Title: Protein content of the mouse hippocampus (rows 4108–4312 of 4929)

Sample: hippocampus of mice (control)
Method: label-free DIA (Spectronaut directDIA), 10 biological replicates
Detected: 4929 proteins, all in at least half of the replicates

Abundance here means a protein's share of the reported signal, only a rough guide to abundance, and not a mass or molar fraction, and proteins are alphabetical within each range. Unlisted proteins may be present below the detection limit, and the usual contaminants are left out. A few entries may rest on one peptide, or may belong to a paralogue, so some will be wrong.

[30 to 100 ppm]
Abcb10; Abcb1a; Abcg1; Adissp; Ankrd28; Arfgap3; Arhgap12; Arhgef17; Arpc1b; Arrb2.
As3mt; Astn2; Atg4c; Atl2; Atp5mj; Bag1; Bcap29; Bcar1; Bpnt2; Cad.
Capg; Cc2d1b; Ccdc91; Ccm2; Cd44; Cdk5r2; Cdk5rap3; Cdkn1b; Cfap20; Cmc2.
Cmtr1; Cnbp; Cnot10; Col4a2; Cp; Cpeb4; Creld1; Crhbp; Cspg4; Ctif.
Cyth3; Daglb; Dhx29; Dhx36; Dmxl1; Dnajb12; Dpp7; Dsp; Dvl1; Dyrk1a.
Eif2b2; Eif4e2; Elmo1; Ergic2; Ermp1; Fam107b; Fam20b; Fbxo22; Fn1; Gba2.
Glipr2; Golga2; Golga3; Gprin3; Heatr5b; Hectd1; Htatsf1; Ifitm3; Inpp5f; Iqgap1.
Irgm1; Itga6; Itih2; Jakmip1; Kcna2; Krt8; Ksr2; Lama2; Lemd3; Lrrc75a.
Luc7l2; Lyn; Map4k4; Marchf5; Mdga1; Mdga2; Mertk; Mical1; Micall1; Mios.
Mipep; Mon1a; Mrpl1; Mrps30; Mrps31; Mvb12b; Myo1b; Nat8l; Ncoa7; Ndufaf5.
Nectin3; Nfia; Ngp; Ninj1; Nlrx1; Nucb2; Nup54; Odr4; Olfm2; Osbp2.
Osbpl10; P2rx7; P33monox; Pals1; Pank4; Peak1; Pelo; Pih1d1; Pla2g6; Plcb3.
Plek; Plxna2; Pnn; Ppp1r13b; Ppp4r2; Prph; Ptp4a1; Ptpn12; Ptprf; Pym1.
Q9CWB7 (Glutaredoxin-like protein C5orf63 homolog); Q9CYI0 (Protein Njmu-R1); Ranbp2; Rasgrf2; Rdh13; Rnf2; Robo1; Rpa1; Rpa3; Rpap3.
Rtn4r; Rundc3b; Sacs; Scrn2; Sec23b; Seh1l; Sh3pxd2a; Shc3; Slc25a24; Slc4a7.
Smad4; Smarca4; Smc3; Smpd4; Snf8; Sntb1; Snx18; Sorbs3; Sorcs3; Spta1.
Srpra; Srrm1; Ssu72; Strip2; Supt16h; Swap70; Taok3; Tapt1; Tbl1xr1; Tbl2.
Tbrg4; Tex2; Thbs4; Thra; Tmod3; Tnfrsf21; Tpd52l1; Trappc13; Tsc1; Ttbk1.
Tubg2; Tubgcp3; Txlna; Ubac1; Ubap2; Ube2q1; Ube4b; Ubr3; Umps; Use1.
Usp24; Vasp; Vma22; Vps37c; Wars2; Washc5; Wdfy3; Wdr11; Wdr5; Xpot.
Ythdf1; Zdhhc17; Zfyve1; Znf326; Zzef1.